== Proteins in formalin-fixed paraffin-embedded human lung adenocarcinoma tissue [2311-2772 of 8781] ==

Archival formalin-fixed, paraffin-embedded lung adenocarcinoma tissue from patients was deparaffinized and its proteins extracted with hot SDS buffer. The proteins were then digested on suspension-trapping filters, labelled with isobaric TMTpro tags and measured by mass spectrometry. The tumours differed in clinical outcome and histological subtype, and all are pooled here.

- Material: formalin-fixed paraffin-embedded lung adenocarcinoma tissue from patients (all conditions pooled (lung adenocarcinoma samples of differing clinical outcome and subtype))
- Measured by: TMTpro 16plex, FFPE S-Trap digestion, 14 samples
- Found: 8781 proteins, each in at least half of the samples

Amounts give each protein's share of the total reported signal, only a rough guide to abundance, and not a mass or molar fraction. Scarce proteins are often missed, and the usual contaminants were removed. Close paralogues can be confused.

BAIAP2L1 (BAR/IMD domain-containing adapter protein 2-like 1): 74 ppm; WIPF1 (WAS/WASL-interacting protein family member 1): 74 ppm; PPP6R3 (Serine/threonine-protein phosphatase 6 regulatory subunit 3): 74 ppm; MRPS15 (Small ribosomal subunit protein uS15m): 74 ppm; IGHV3-7 (Immunoglobulin heavy variable 3-7): 74 ppm; PLSCR1 (Phospholipid scramblase 1): 74 ppm; GCLM (Glutamate--cysteine ligase regulatory subunit): 74 ppm; LNPEP (Leucyl-cystinyl aminopeptidase): 74 ppm; ELP3 (Elongator complex protein 3): 74 ppm; GLIPR2 (Golgi-associated plant pathogenesis-related protein 1): 73 ppm; HMOX1 (Heme oxygenase 1): 73 ppm; CTPS1 (CTP synthase 1): 73 ppm; KLKB1 (Plasma kallikrein): 73 ppm; BOLA2 (BolA-like protein 2): 73 ppm; FCSK (L-fucose kinase): 73 ppm; SEPTIN11 (Septin-11): 73 ppm; DCUN1D1 (DCN1-like protein 1): 73 ppm; MET (Hepatocyte growth factor receptor): 73 ppm; COPS5 (COP9 signalosome complex subunit 5): 73 ppm; RAC2 (Ras-related C3 botulinum toxin substrate 2): 73 ppm.
RFTN1 (Raftlin): 73 ppm; EXOSC7 (Exosome complex component RRP42): 73 ppm; ACSF3 (Malonate--CoA ligase ACSF3, mitochondrial): 73 ppm; PAK1 (Serine/threonine-protein kinase PAK 1): 73 ppm; GRPEL1 (GrpE protein homolog 1, mitochondrial): 73 ppm; EGFR (Epidermal growth factor receptor): 73 ppm; PUS7 (Pseudouridylate synthase 7 homolog): 73 ppm; RFC4 (Replication factor C subunit 4): 73 ppm; SDF4 (45 kDa calcium-binding protein): 73 ppm; SEL1L (Protein sel-1 homolog 1): 72 ppm; FAM83H (Protein FAM83H): 72 ppm; RMDN1 (Regulator of microtubule dynamics protein 1): 72 ppm; ARRB1 (Beta-arrestin-1): 72 ppm; ACAD8 (Isobutyryl-CoA dehydrogenase, mitochondrial): 72 ppm; RAB34 (Ras-related protein Rab-34): 72 ppm; ACE (Angiotensin-converting enzyme): 72 ppm; MAPK13 (Mitogen-activated protein kinase 13): 72 ppm; COL5A1 (Collagen alpha-1(V) chain): 72 ppm; FAM50A (Protein FAM50A): 72 ppm; NOL6 (Nucleolar protein 6): 72 ppm.
ENDOD1 (Endonuclease domain-containing 1 protein): 72 ppm; CISD2 (CDGSH iron-sulfur domain-containing protein 2): 72 ppm; CASP7 (Caspase-7): 72 ppm; PPP1R9B (Neurabin-2): 72 ppm; METAP1 (Methionine aminopeptidase 1): 72 ppm; ZC3H11A (Zinc finger CCCH domain-containing protein 11A): 72 ppm; FYCO1 (FYVE and coiled-coil domain-containing protein 1): 72 ppm; PHKB (Phosphorylase b kinase regulatory subunit beta): 72 ppm; STARD10 (START domain-containing protein 10): 72 ppm; FAM107B (Protein FAM107B): 72 ppm; STING1 (Stimulator of interferon genes protein): 72 ppm; ECM1 (Extracellular matrix protein 1): 71 ppm; AHCYL2 (Adenosylhomocysteinase 3): 71 ppm; CD38 (ADP-ribosyl cyclase/cyclic ADP-ribose hydrolase 1): 71 ppm; SERPINF2 (Alpha-2-antiplasmin): 71 ppm; VPS53 (Vacuolar protein sorting-associated protein 53 homolog): 71 ppm; ASH2L (Set1/Ash2 histone methyltransferase complex subunit ASH2): 71 ppm; ARFGEF3 (Brefeldin A-inhibited guanine nucleotide-exchange protein 3): 71 ppm; ATP6AP1 (V-type proton ATPase subunit S1): 71 ppm; CHMP1A (Charged multivesicular body protein 1a): 71 ppm.
VAMP8 (Vesicle-associated membrane protein 8): 71 ppm; COX7A2 (Cytochrome c oxidase subunit 7A2, mitochondrial): 71 ppm; POLB (DNA polymerase beta): 71 ppm; ARHGEF12 (Rho guanine nucleotide exchange factor 12): 71 ppm; MBOAT7 (Membrane-bound acylglycerophosphatidylinositol O-acyltransferase MBOAT7): 71 ppm; TEX10 (Testis-expressed protein 10): 71 ppm; LRG1 (Leucine-rich alpha-2-glycoprotein): 71 ppm; ACADSB (Short/branched chain specific acyl-CoA dehydrogenase, mitochondrial): 71 ppm; RCN3 (Reticulocalbin-3): 71 ppm; TXNDC12 (Thioredoxin domain-containing protein 12): 71 ppm; TUBGCP3 (Gamma-tubulin complex component 3): 71 ppm; BCAS2 (Pre-mRNA-splicing factor SPF27): 71 ppm; DUT (Deoxyuridine 5'-triphosphate nucleotidohydrolase, mitochondrial): 71 ppm; EHBP1L1 (EH domain-binding protein 1-like protein 1): 71 ppm; GM2A (Ganglioside GM2 activator): 71 ppm; KYNU (Kynureninase): 71 ppm; CASP8 (Caspase-8): 71 ppm; AACS (Acetoacetyl-CoA synthetase): 70 ppm; IMPDH1 (Inosine-5'-monophosphate dehydrogenase 1): 70 ppm; NCBP2 (Nuclear cap-binding protein subunit 2): 70 ppm.
PEX11B (Peroxisomal membrane protein 11B): 70 ppm; DNAAF5 (Dynein axonemal assembly factor 5): 70 ppm; RDH11 (Retinol dehydrogenase 11): 70 ppm; COASY (Bifunctional coenzyme A synthase): 70 ppm; CPA3 (Mast cell carboxypeptidase A): 70 ppm; MAIP1 (m-AAA protease-interacting protein 1, mitochondrial): 70 ppm; HNRNPLL (Heterogeneous nuclear ribonucleoprotein L-like): 70 ppm; P3H1 (Prolyl 3-hydroxylase 1): 70 ppm; RNASE2 (Non-secretory ribonuclease): 70 ppm; TRADD (Tumor necrosis factor receptor type 1-associated DEATH domain protein): 70 ppm; ECE1 (Endothelin-converting enzyme 1): 70 ppm; OGA (Protein O-GlcNAcase): 70 ppm; SNX4 (Sorting nexin-4): 70 ppm; DHODH (Dihydroorotate dehydrogenase (quinone), mitochondrial): 70 ppm; PPP2R2A (Serine/threonine-protein phosphatase 2A 55 kDa regulatory subunit B alpha isoform): 70 ppm; HNMT (Histamine N-methyltransferase): 70 ppm; MISP (Mitotic interactor and substrate of PLK1): 70 ppm; TMX3 (Protein disulfide-isomerase TMX3): 70 ppm; WDR33 (pre-mRNA 3' end processing protein WDR33): 70 ppm; REEP5 (Receptor expression-enhancing protein 5): 70 ppm.
ARHGAP25 (Rho GTPase-activating protein 25): 70 ppm; MGAT1 (Alpha-1,3-mannosyl-glycoprotein 2-beta-N-acetylglucosaminyltransferase): 70 ppm; ABAT (4-aminobutyrate aminotransferase, mitochondrial): 70 ppm; HLA-DPA1 (HLA class II histocompatibility antigen, DP alpha 1 chain): 70 ppm; KCNAB2 (Voltage-gated potassium channel subunit beta-2): 70 ppm; SNTB2 (Beta-2-syntrophin): 69 ppm; HINT2 (Adenosine 5'-monophosphoramidase HINT2): 69 ppm; TUBB4A (Tubulin beta-4A chain): 69 ppm; PTPRF (Receptor-type tyrosine-protein phosphatase F): 69 ppm; DUSP3 (Dual specificity protein phosphatase 3): 69 ppm; PRXL2A (Peroxiredoxin-like 2A): 69 ppm; FABP4 (Fatty acid-binding protein, adipocyte): 69 ppm; RFC2 (Replication factor C subunit 2): 69 ppm; POLR1C (DNA-directed RNA polymerases I and III subunit RPAC1): 69 ppm; TBL1XR1 (F-box-like/WD repeat-containing protein TBL1XR1): 69 ppm; PDLIM3 (PDZ and LIM domain protein 3): 69 ppm; TBCC (Tubulin-specific chaperone C): 69 ppm; FNTA (Protein farnesyltransferase/geranylgeranyltransferase type-1 subunit alpha): 69 ppm; CSNK2A2 (Casein kinase II subunit alpha'): 69 ppm; HSPA4L (Heat shock 70 kDa protein 4L): 69 ppm.
POFUT2 (GDP-fucose protein O-fucosyltransferase 2): 69 ppm; RPL36A (Large ribosomal subunit protein eL42): 69 ppm; TRMT6 (tRNA (adenine(58)-N(1))-methyltransferase non-catalytic subunit TRM6): 69 ppm; RPL37 (Large ribosomal subunit protein eL37): 69 ppm; LAMA4 (Laminin subunit alpha-4): 69 ppm; TIGAR (Fructose-2,6-bisphosphatase TIGAR): 69 ppm; HLA-DQB1 (HLA class II histocompatibility antigen, DQ beta 1 chain): 69 ppm; FXR2 (RNA-binding protein FXR2): 69 ppm; DNAJA3 (DnaJ homolog subfamily A member 3, mitochondrial): 69 ppm; FTO (Alpha-ketoglutarate-dependent dioxygenase FTO): 69 ppm; CRTAP (Cartilage-associated protein): 68 ppm; SNAP25 (Synaptosomal-associated protein 25): 68 ppm; NOVA2 (RNA-binding protein Nova-2): 68 ppm; NUP54 (Nucleoporin p54): 68 ppm; SYN1 (Synapsin-1): 68 ppm; OXA1L (Mitochondrial inner membrane protein OXA1L): 68 ppm; ERBB2 (Receptor tyrosine-protein kinase erbB-2): 68 ppm; CST3 (Cystatin-C): 68 ppm; H3-3A (Histone H3.3): 68 ppm; EIF4G3 (Eukaryotic translation initiation factor 4 gamma 3): 68 ppm.
PGP (Glycerol-3-phosphate phosphatase): 68 ppm; ADRM1 (Proteasomal ubiquitin receptor ADRM1): 68 ppm; MRPL39 (Large ribosomal subunit protein mL39): 68 ppm; RRS1 (Ribosome biogenesis regulatory protein homolog): 68 ppm; MRPS6 (Small ribosomal subunit protein bS6m): 68 ppm; WIPF2 (WAS/WASL-interacting protein family member 2): 68 ppm; NOC2L (Nucleolar complex protein 2 homolog): 68 ppm; POGZ (Pogo transposable element with ZNF domain): 68 ppm; CNOT3 (CCR4-NOT transcription complex subunit 3): 68 ppm; TOLLIP (Toll-interacting protein): 68 ppm; PPP6C (Serine/threonine-protein phosphatase 6 catalytic subunit): 68 ppm; PCYT2 (Ethanolamine-phosphate cytidylyltransferase): 68 ppm; RPRD1B (Regulation of nuclear pre-mRNA domain-containing protein 1B): 68 ppm; RASAL3 (RAS protein activator like-3): 68 ppm; TSG101 (Tumor susceptibility gene 101 protein): 68 ppm; STX8 (Syntaxin-8): 68 ppm; MAPKAPK2 (MAP kinase-activated protein kinase 2): 68 ppm; DHX38 (Pre-mRNA-splicing factor ATP-dependent RNA helicase PRP16): 68 ppm; HOOK3 (Protein Hook homolog 3): 68 ppm; CASP4 (Caspase-4): 67 ppm.
SIRPA (Tyrosine-protein phosphatase non-receptor type substrate 1): 67 ppm; CIT (Citron Rho-interacting kinase): 67 ppm; ELMO1 (Engulfment and cell motility protein 1): 67 ppm; PDE12 (2',5'-phosphodiesterase 12): 67 ppm; PACSIN3 (Protein kinase C and casein kinase substrate in neurons protein 3): 67 ppm; PTCD3 (Small ribosomal subunit protein mS39): 67 ppm; HBS1L (HBS1-like protein): 67 ppm; DECR2 (Peroxisomal 2,4-dienoyl-CoA reductase [(3E)-enoyl-CoA-producing]): 67 ppm; MRI1 (Methylthioribose-1-phosphate isomerase): 67 ppm; QPRT (Nicotinate-nucleotide pyrophosphorylase [carboxylating]): 67 ppm; BANF1 (Barrier-to-autointegration factor): 67 ppm; ABHD14B (Putative protein-lysine deacylase ABHD14B): 67 ppm; MRPL40 (Large ribosomal subunit protein mL40): 67 ppm; ZC3H13 (Zinc finger CCCH domain-containing protein 13): 67 ppm; LRCH4 (Leucine-rich repeat and calponin homology domain-containing protein 4): 67 ppm; BAG3 (BAG family molecular chaperone regulator 3): 67 ppm; ADSS1 (Adenylosuccinate synthetase isozyme 1): 67 ppm; CTR9 (RNA polymerase-associated protein CTR9 homolog): 67 ppm; FNBP1 (Formin-binding protein 1): 67 ppm; NELFE (Negative elongation factor E): 67 ppm.
ACTBL2 (Beta-actin-like protein 2): 67 ppm; AASDHPPT (L-aminoadipate-semialdehyde dehydrogenase-phosphopantetheinyl transferase): 67 ppm; IMPA2 (Inositol monophosphatase 2): 67 ppm; SYAP1 (Synapse-associated protein 1): 67 ppm; ARL8B (ADP-ribosylation factor-like protein 8B): 67 ppm; PFDN1 (Prefoldin subunit 1): 67 ppm; WDR3 (WD repeat-containing protein 3): 67 ppm; SBF1 (Myotubularin-related protein 5): 67 ppm; NT5E (5'-nucleotidase): 67 ppm; MIA2 (Melanoma inhibitory activity protein 2): 67 ppm; MRPL19 (Large ribosomal subunit protein bL19m): 66 ppm; DOCK1 (Dedicator of cytokinesis protein 1): 66 ppm; ABR (Active breakpoint cluster region-related protein): 66 ppm; SMARCD2 (SWI/SNF-related matrix-associated actin-dependent regulator of chromatin subfamily D member 2): 66 ppm; SGTA (Small glutamine-rich tetratricopeptide repeat-containing protein alpha): 66 ppm; MGST3 (Glutathione S-transferase 3, mitochondrial): 66 ppm; MRPS16 (Small ribosomal subunit protein bS16m): 66 ppm; CANT1 (Soluble calcium-activated nucleotidase 1): 66 ppm; TFIP11 (Tuftelin-interacting protein 11): 66 ppm; GADD45GIP1 (Large ribosomal subunit protein mL64): 66 ppm.
AP1S1 (AP-1 complex subunit sigma-1A): 66 ppm; NUP62 (Nuclear pore glycoprotein p62): 66 ppm; CHMP3 (Charged multivesicular body protein 3): 66 ppm; WDR37 (WD repeat-containing protein 37): 66 ppm; AIDA (Axin interactor, dorsalization-associated protein): 66 ppm; NCOR2 (Nuclear receptor corepressor 2): 66 ppm; POLR1A (DNA-directed RNA polymerase I subunit RPA1): 66 ppm; GALK2 (N-acetylgalactosamine kinase): 66 ppm; NEDD4L (E3 ubiquitin-protein ligase NEDD4-like): 66 ppm; HMBS (Porphobilinogen deaminase): 66 ppm; IGKV4-1 (Immunoglobulin kappa variable 4-1): 66 ppm; EIF2B5 (Translation initiation factor eIF2B subunit epsilon): 66 ppm; TMT1A (Thiol S-methyltransferase TMT1A): 66 ppm; BCL2L13 (Bcl-2-like protein 13): 66 ppm; DHCR24 (Delta(24)-sterol reductase): 66 ppm; SLC16A3 (Monocarboxylate transporter 4): 66 ppm; ENSA (Alpha-endosulfine): 66 ppm; PON2 (Serum paraoxonase/arylesterase 2): 66 ppm; SMARCC1 (SWI/SNF complex subunit SMARCC1): 65 ppm; NUP58 (Nucleoporin p58/p45): 65 ppm.
ABHD12 (Lysophosphatidylserine lipase ABHD12): 65 ppm; NDUFS5 (NADH dehydrogenase [ubiquinone] iron-sulfur protein 5): 65 ppm; VPS4A (Vacuolar protein sorting-associated protein 4A): 65 ppm; AGPAT3 (1-acyl-sn-glycerol-3-phosphate acyltransferase gamma): 65 ppm; ADAM10 (Disintegrin and metalloproteinase domain-containing protein 10): 65 ppm; LAD1 (Ladinin-1): 65 ppm; RP2 (Protein XRP2): 65 ppm; NAA10 (N-alpha-acetyltransferase 10): 65 ppm; MEPCE (7SK snRNA methylphosphate capping enzyme): 65 ppm; INTS3 (Integrator complex subunit 3): 65 ppm; UBXN1 (UBX domain-containing protein 1): 65 ppm; LHPP (Phospholysine phosphohistidine inorganic pyrophosphate phosphatase): 65 ppm; POLDIP2 (Polymerase delta-interacting protein 2): 65 ppm; CEACAM5 (Cell adhesion molecule CEACAM5): 65 ppm; AAK1 (AP2-associated protein kinase 1): 65 ppm; FMOD (Fibromodulin): 65 ppm; TRAPPC9 (Trafficking protein particle complex subunit 9): 65 ppm; ARL3 (ADP-ribosylation factor-like protein 3): 65 ppm; PRPF38B (Pre-mRNA-splicing factor 38B): 65 ppm; VTI1B (Vesicle transport through interaction with t-SNAREs homolog 1B): 65 ppm.
NAB2 (NGFI-A-binding protein 2): 65 ppm; SNCG (Gamma-synuclein): 65 ppm; TRIP6 (Thyroid receptor-interacting protein 6): 65 ppm; HSPA13 (Heat shock 70 kDa protein 13): 65 ppm; IWS1 (Protein IWS1 homolog): 65 ppm; FBXO22 (F-box only protein 22): 65 ppm; GIPC1 (PDZ domain-containing protein GIPC1): 65 ppm; PECAM1 (Platelet endothelial cell adhesion molecule): 65 ppm; SLC25A22 (Mitochondrial glutamate carrier 1): 65 ppm; LACTB2 (Endoribonuclease LACTB2): 65 ppm; APPL2 (DCC-interacting protein 13-beta): 65 ppm; MRPL24 (Large ribosomal subunit protein uL24m): 65 ppm; TERF2IP (Telomeric repeat-binding factor 2-interacting protein 1): 65 ppm; VPS33B (Vacuolar protein sorting-associated protein 33B): 65 ppm; TLN2 (Talin-2): 64 ppm; COG6 (Conserved oligomeric Golgi complex subunit 6): 64 ppm; AASS (Alpha-aminoadipic semialdehyde synthase, mitochondrial): 64 ppm; NDUFB9 (NADH dehydrogenase [ubiquinone] 1 beta subcomplex subunit 9): 64 ppm; CHLSN (Protein cholesin): 64 ppm; CARS2 (Probable cysteine--tRNA ligase, mitochondrial): 64 ppm.
GPHN (Gephyrin): 64 ppm; NMI (N-myc-interactor): 64 ppm; COL5A2 (Collagen alpha-2(V) chain): 64 ppm; RPS27A (Ubiquitin-ribosomal protein eS31 fusion protein): 64 ppm; ELP1 (Elongator complex protein 1): 64 ppm; ANKHD1 (Ankyrin repeat and KH domain-containing protein 1): 64 ppm; HTRA1 (Serine protease HTRA1): 64 ppm; CNN1 (Calponin-1): 64 ppm; SH3GLB1 (Endophilin-B1): 64 ppm; ETFDH (Electron transfer flavoprotein-ubiquinone oxidoreductase, mitochondrial): 64 ppm; STK4 (Serine/threonine-protein kinase 4): 64 ppm; STAMBP (STAM-binding protein): 64 ppm; MRPL45 (Large ribosomal subunit protein mL45): 64 ppm; MRPS27 (Small ribosomal subunit protein mS27): 64 ppm; PCNP (PEST proteolytic signal-containing nuclear protein): 64 ppm; CYP1B1 (Cytochrome P450 1B1): 64 ppm; SNF8 (Vacuolar-sorting protein SNF8): 64 ppm; CELF1 (CUGBP Elav-like family member 1): 64 ppm; UBXN7 (UBX domain-containing protein 7): 64 ppm; SMARCA2 (SWI/SNF-related matrix-associated actin-dependent regulator of chromatin subfamily A member 2): 63 ppm.
EMC2 (ER membrane protein complex subunit 2): 63 ppm; PPP4R1 (Serine/threonine-protein phosphatase 4 regulatory subunit 1): 63 ppm; MYCBP2 (E3 ubiquitin-protein ligase MYCBP2): 63 ppm; PSPH (Phosphoserine phosphatase): 63 ppm; APOA2 (Apolipoprotein A-II): 63 ppm; NDUFA8 (NADH dehydrogenase [ubiquinone] 1 alpha subcomplex subunit 8): 63 ppm; FUCA2 (Plasma alpha-L-fucosidase): 63 ppm; CTBP2 (C-terminal-binding protein 2): 63 ppm; FBLIM1 (Filamin-binding LIM protein 1): 63 ppm; NAXD (ATP-dependent (S)-NAD(P)H-hydrate dehydratase): 63 ppm; TBC1D5 (TBC1 domain family member 5): 63 ppm; PIK3R4 (Phosphoinositide 3-kinase regulatory subunit 4): 63 ppm; USP8 (Ubiquitin carboxyl-terminal hydrolase 8): 63 ppm; GMIP (GEM-interacting protein): 63 ppm; SNX9 (Sorting nexin-9): 63 ppm; VPS28 (Vacuolar protein sorting-associated protein 28 homolog): 63 ppm; TBC1D24 (TBC1 domain family member 24): 63 ppm; CCDC86 (Coiled-coil domain-containing protein 86): 63 ppm; CFD (Complement factor D): 63 ppm; MRPL4 (Large ribosomal subunit protein uL4m): 63 ppm.
MRPL2 (Large ribosomal subunit protein uL2m): 63 ppm; VPS35L (VPS35 endosomal protein-sorting factor-like): 63 ppm; DHX36 (ATP-dependent DNA/RNA helicase DHX36): 63 ppm; FAM98A (Protein FAM98A): 62 ppm; EBNA1BP2 (Probable rRNA-processing protein EBP2): 62 ppm; FNDC3A (Fibronectin type-III domain-containing protein 3A): 62 ppm; MRRF (Ribosome-recycling factor, mitochondrial): 62 ppm; PDCD5 (Programmed cell death protein 5): 62 ppm; ITGA5 (Integrin alpha-5): 62 ppm; C1orf198 (Uncharacterized protein C1orf198): 62 ppm; LUZP1 (Leucine zipper protein 1): 62 ppm; SERPINA4 (Kallistatin): 62 ppm; NEU1 (Sialidase-1): 62 ppm; MRPL1 (Large ribosomal subunit protein uL1m): 62 ppm; SAA4 (Serum amyloid A-4 protein): 62 ppm; WDR18 (WD repeat-containing protein 18): 62 ppm; SH3GL1 (Endophilin-A2): 62 ppm; SIPA1 (Signal-induced proliferation-associated protein 1): 62 ppm; BPIFA1 (BPI fold-containing family A member 1): 62 ppm; NFS1 (Cysteine desulfurase): 62 ppm.
MRPS34 (Small ribosomal subunit protein mS34): 62 ppm; PRG2 (Bone marrow proteoglycan): 62 ppm; SURF6 (Surfeit locus protein 6): 62 ppm; PPP3R1 (Calcineurin subunit B type 1): 62 ppm; OCRL (Inositol polyphosphate 5-phosphatase OCRL): 62 ppm; BPHL (Serine hydrolase BPHL): 62 ppm; ATP5MG (ATP synthase F(0) complex subunit g, mitochondrial): 62 ppm; PDXP (Chronophin): 61 ppm; NTPCR (Cancer-related nucleoside-triphosphatase): 61 ppm; NIFK (MKI67 FHA domain-interacting nucleolar phosphoprotein): 61 ppm; APLP2 (Amyloid beta precursor like protein 2): 61 ppm; TRAPPC4 (Trafficking protein particle complex subunit 4): 61 ppm; CTBS (Di-N-acetylchitobiase): 61 ppm; B4GALT1 (Beta-1,4-galactosyltransferase 1): 61 ppm; IGFBP7 (Insulin-like growth factor-binding protein 7): 61 ppm; PRKAG1 (5'-AMP-activated protein kinase subunit gamma-1): 61 ppm; BTK (Tyrosine-protein kinase BTK): 61 ppm; FHL1 (Four and a half LIM domains protein 1): 61 ppm; ALDH1L2 (Mitochondrial 10-formyltetrahydrofolate dehydrogenase): 61 ppm; RPS4Y1 (Small ribosomal subunit protein eS4, Y isoform 1): 61 ppm.
NPTN (Neuroplastin): 61 ppm; PPM1F (Protein phosphatase 1F): 61 ppm; SORBS3 (Vinexin): 61 ppm; IAH1 (Isoamyl acetate-hydrolyzing esterase 1 homolog): 61 ppm; CLPX (ATP-dependent clpX-like chaperone, mitochondrial): 61 ppm; NECTIN2 (Nectin-2): 61 ppm; P3H3 (Prolyl 3-hydroxylase 3): 61 ppm; CDK1 (Cyclin-dependent kinase 1): 61 ppm; MRPS25 (Small ribosomal subunit protein mS25): 61 ppm; ELAC2 (Zinc phosphodiesterase ELAC protein 2): 61 ppm; ARMCX3 (Armadillo repeat-containing X-linked protein 3): 61 ppm; NDUFA6 (NADH dehydrogenase [ubiquinone] 1 alpha subcomplex subunit 6): 61 ppm; DAZAP1 (DAZ-associated protein 1): 61 ppm; TBRG4 (FAST kinase domain-containing protein 4): 61 ppm; UGT1A6 (UDP-glucuronosyltransferase 1A6): 61 ppm; NPC1 (NPC intracellular cholesterol transporter 1): 60 ppm; CPM (Carboxypeptidase M): 60 ppm; ITIH3 (Inter-alpha-trypsin inhibitor heavy chain H3): 60 ppm; ATOX1 (Copper transport protein ATOX1): 60 ppm; TEP1 (Telomerase protein component 1): 60 ppm.
ENOPH1 (Enolase-phosphatase E1): 60 ppm; ITCH (E3 ubiquitin-protein ligase Itchy homolog): 60 ppm; PPP1R21 (Protein phosphatase 1 regulatory subunit 21): 60 ppm; NUFIP2 (FMR1-interacting protein NUFIP2): 60 ppm; ITSN2 (Intersectin-2): 60 ppm; SEMA4B (Semaphorin-4B): 60 ppm; POP1 (Ribonucleases P/MRP protein subunit POP1): 60 ppm; TAF15 (TATA-binding protein-associated factor 2N): 60 ppm; MIPEP (Mitochondrial intermediate peptidase): 60 ppm; GOLGA4 (Golgin subfamily A member 4): 60 ppm; HDAC1 (Histone deacetylase 1): 60 ppm; EEF1A2 (Elongation factor 1-alpha 2): 60 ppm; IFT27 (Intraflagellar transport protein 27 homolog): 60 ppm; ATAD1 (Outer mitochondrial transmembrane helix translocase): 60 ppm; NCOR1 (Nuclear receptor corepressor 1): 60 ppm; ANP32E (Acidic leucine-rich nuclear phosphoprotein 32 family member E): 60 ppm; PPWD1 (Peptidylprolyl isomerase domain and WD repeat-containing protein 1): 60 ppm; STK38 (Serine/threonine-protein kinase 38): 60 ppm; MECR (Enoyl-[acyl-carrier-protein] reductase, mitochondrial): 60 ppm; FCGBP (IgGFc-binding protein): 60 ppm.
BPNT2 (Golgi-resident adenosine 3',5'-bisphosphate 3'-phosphatase): 60 ppm; ATP9A (Probable phospholipid-transporting ATPase IIA): 60 ppm; RRAGA (Ras-related GTP-binding protein A): 60 ppm; LZIC (Protein LZIC): 60 ppm; RAB12 (Ras-related protein Rab-12): 60 ppm; THOC6 (THO complex subunit 6): 60 ppm; NAGA (Alpha-N-acetylgalactosaminidase): 60 ppm; HAT1 (Histone acetyltransferase type B catalytic subunit): 60 ppm; EIF2B3 (Translation initiation factor eIF2B subunit gamma): 60 ppm; GATAD2A (Transcriptional repressor p66-alpha): 60 ppm; PRPF38A (Pre-mRNA-splicing factor 38A): 60 ppm; SUGP2 (SURP and G-patch domain-containing protein 2): 60 ppm; PIP4K2A (Phosphatidylinositol 5-phosphate 4-kinase type-2 alpha): 60 ppm; GET4 (Golgi to ER traffic protein 4 homolog): 60 ppm; ATG3 (Ubiquitin-like-conjugating enzyme ATG3): 60 ppm; ATP6V1F (V-type proton ATPase subunit F): 59 ppm; TMED5 (Transmembrane emp24 domain-containing protein 5): 59 ppm; SLC30A7 (Zinc transporter 7): 59 ppm; ITPR1 (Inositol 1,4,5-trisphosphate-gated calcium channel ITPR1): 59 ppm; COG2 (Conserved oligomeric Golgi complex subunit 2): 59 ppm.
BCKDHB (2-oxoisovalerate dehydrogenase subunit beta, mitochondrial): 59 ppm; CMTR1 (Cap-specific mRNA (nucleoside-2'-O-)-methyltransferase 1): 59 ppm; ADNP (Activity-dependent neuroprotector homeobox protein): 59 ppm; CASK (Peripheral plasma membrane protein CASK): 59 ppm; VAMP7 (Vesicle-associated membrane protein 7): 59 ppm; ENG (Endoglin): 59 ppm; ANG (Angiogenin): 59 ppm; CNPY3 (Protein canopy homolog 3): 59 ppm; CELF2 (CUGBP Elav-like family member 2): 59 ppm; CLIC2 (Chloride intracellular channel protein 2): 59 ppm; TUBGCP2 (Gamma-tubulin complex component 2): 59 ppm; FARP1 (FERM, ARHGEF and pleckstrin domain-containing protein 1): 59 ppm; ATP1A2 (Sodium/potassium-transporting ATPase subunit alpha-2): 59 ppm; SPART (Spartin): 59 ppm; RASA1 (Ras GTPase-activating protein 1): 59 ppm; ELMOD2 (ELMO domain-containing protein 2): 59 ppm; PSME4 (Proteasome activator complex subunit 4): 59 ppm; RAB4B (Ras-related protein Rab-4B): 59 ppm; DBT (Lipoamide acyltransferase component of branched-chain alpha-keto acid dehydrogenase complex, mitochondrial): 59 ppm; LARS2 (Leucine--tRNA ligase, mitochondrial): 59 ppm.
FKBP11 (Peptidyl-prolyl cis-trans isomerase FKBP11): 59 ppm; AGT (Angiotensinogen): 59 ppm; YTHDF3 (YTH domain-containing family protein 3): 59 ppm; UPF2 (Regulator of nonsense transcripts 2): 59 ppm; UBL4A (Ubiquitin-like protein 4A): 59 ppm; TBL3 (Transducin beta-like protein 3): 59 ppm; CEBPZ (CCAAT/enhancer-binding protein zeta): 58 ppm; SKIC8 (Superkiller complex protein 8): 58 ppm; NIPSNAP3A (Protein NipSnap homolog 3A): 58 ppm; DBR1 (Lariat debranching enzyme): 58 ppm; MRPL28 (Large ribosomal subunit protein bL28m): 58 ppm; ERLEC1 (Endoplasmic reticulum lectin 1): 58 ppm; MROH1 (Maestro heat-like repeat-containing protein family member 1): 58 ppm; VPS26B (Vacuolar protein sorting-associated protein 26B): 58 ppm; EMC7 (Endoplasmic reticulum membrane protein complex subunit 7): 58 ppm; GALNS (N-acetylgalactosamine-6-sulfatase): 58 ppm; GOLIM4 (Golgi integral membrane protein 4): 58 ppm; TRIM56 (E3 ubiquitin-protein ligase TRIM56): 58 ppm; PDLIM2 (PDZ and LIM domain protein 2): 58 ppm; SF3A2 (Splicing factor 3A subunit 2): 58 ppm.
PIGT (GPI-anchor transamidase component PIGT): 58 ppm; NAA50 (N-alpha-acetyltransferase 50): 58 ppm; DLG1 (Disks large homolog 1): 58 ppm; PPP1R10 (Serine/threonine-protein phosphatase 1 regulatory subunit 10): 58 ppm; FNBP1L (Formin-binding protein 1-like): 58 ppm; ARHGAP17 (Rho GTPase-activating protein 17): 58 ppm; SPTLC2 (Serine palmitoyltransferase 2): 58 ppm; PREB (Guanine nucleotide-exchange factor SEC12): 58 ppm; ATG16L1 (Autophagy-related protein 16-1): 58 ppm; NDUFA7 (NADH dehydrogenase [ubiquinone] 1 alpha subcomplex subunit 7): 58 ppm; UBE3A (Ubiquitin-protein ligase E3A): 58 ppm; IGFBP3 (Insulin-like growth factor-binding protein 3): 58 ppm; H2BC1 (Histone H2B type 1-A): 58 ppm; PRODH (Proline dehydrogenase 1, mitochondrial): 58 ppm; RAB22A (Ras-related protein Rab-22A): 58 ppm; NHSL3 (NHS-like protein 3): 58 ppm; HEATR5B (HEAT repeat-containing protein 5B): 58 ppm; WDR81 (WD repeat-containing protein 81): 58 ppm; LGALS9 (Galectin-9): 58 ppm; BIN2 (Bridging integrator 2): 58 ppm.
UAP1L1 (UDP-N-acetylhexosamine pyrophosphorylase-like protein 1): 58 ppm; CHMP4A (Charged multivesicular body protein 4a): 58 ppm.